Polar metabolites in pulmonary artery smooth muscle cells from idiopathic pulmonary arterial hypertension patients versus control donors

Smooth muscle cells were cultured from the pulmonary arteries of patients with idiopathic pulmonary arterial hypertension and of donors without the disease, and both were grown under the same conditions. In this disease the cells of small pulmonary arteries proliferate and thicken the vessel wall. The cells also shift toward glycolysis, a change linked to activation of the hypoxia-inducible factor HIF1α. Intracellular polar metabolites were measured by targeted hydrophilic interaction chromatography mass spectrometry.

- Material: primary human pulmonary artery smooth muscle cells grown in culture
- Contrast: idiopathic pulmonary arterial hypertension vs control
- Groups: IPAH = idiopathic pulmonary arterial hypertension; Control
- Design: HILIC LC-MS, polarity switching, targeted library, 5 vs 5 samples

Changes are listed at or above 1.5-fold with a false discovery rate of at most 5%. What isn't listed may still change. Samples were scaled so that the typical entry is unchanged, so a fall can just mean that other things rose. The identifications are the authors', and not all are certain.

Of 139 compounds tested, 6 were higher and 11 lower in “IPAH” than in “Control”.

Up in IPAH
- Taurine	2.9×, q=0.002
- Cystathionine	1.9×, q=0.03
- Citrulline	1.6×, q=0.009
- 4-Methyl-2-oxopentanoic acid	1.6×, q=0.007
- beta-Alanine	1.6×, q=0.01
- 2-Oxoglutaric acid	1.5×, q=0.004

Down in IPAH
- Stearic acid	11×, q=9e-08
- Phosphoserine	9.5×, q=0.001
- Hypoxanthine	8.9×, q=0.001
- Xanthosine	5.1×, q=0.004
- Uridine	3.3×, q=0.003
- Oleic acid	3.1×, q=0.0008
- Palmitic acid	3.1×, q=0.0001
- Glycerol	3.1×, q=0.03
- Cystine	3×, q=0.001
- GMP	2.3×, q=0.03
- myo-Inositol	2.2×, q=0.03

Taurine and the branched-chain keto acid 4-methyl-2-oxopentanoic acid (ketoleucine) are higher in patient cells. Branched-chain keto acids can activate HIF1α in normal oxygen, which may link this rise to the glycolytic switch. Purine breakdown products, hypoxanthine and xanthosine, and free fatty acids are lower; free fatty acids are also common background signals in this kind of analysis, and each group is cells from different individuals, so donor-to-donor variation contributes.